Cep290, Centrosomal protein 290 in Rattus norvegicus

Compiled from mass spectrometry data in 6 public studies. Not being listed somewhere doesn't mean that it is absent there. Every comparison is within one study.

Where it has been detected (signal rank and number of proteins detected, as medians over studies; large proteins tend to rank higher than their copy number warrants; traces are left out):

  INS-1E cells — no. 1300 of 10000 (1 study)
  spermatids — no. 1300 of 4200 (1 study)
  spermatocytes — no. 1300 of 4300 (1 study)
  ovary — no. 1100 of 2300 (1 study)
  R28 cells — no. 1700 of 4200 (1 study)
  heart primordium — no. 4400 of 7200 (1 study)

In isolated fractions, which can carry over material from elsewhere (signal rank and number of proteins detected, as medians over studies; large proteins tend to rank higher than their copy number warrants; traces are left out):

  INS-1E cells, nucleus — no. 590 of 9300 (1 study)
  INS-1E cells, membranes — no. 1000 of 9300 (1 study)
  INS-1E cells, cytoplasm — no. 1600 of 6800 (1 study)

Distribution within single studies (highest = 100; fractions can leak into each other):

  fractions of INS-1E cells: nucleus 100, membranes 30, whole 24, cytoplasm 22

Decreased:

  thapsigargin 200 nM (16 h) vs untreated, in rat INS-1E insulinoma cells: 1.5x (n=2)
  thapsigargin 200 nM (24 h) vs untreated, in rat INS-1E insulinoma cells: 1.5x (n=2)

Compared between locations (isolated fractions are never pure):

  nucleus vs total lysate, in Rattus norvegicus INS-1E cells: 3.9x higher (n=3)